## Neurospora crassa NCU07723, Norsolorinic acid reductase

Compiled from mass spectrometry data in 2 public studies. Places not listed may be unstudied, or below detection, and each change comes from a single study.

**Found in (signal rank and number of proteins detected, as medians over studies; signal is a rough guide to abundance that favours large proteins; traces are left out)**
mycelium | rank 1200 of 3600 (1 study)
conidia | rank 1400 of 3600 (1 study)
cultured cells | rank 2000 of 3600 (1 study)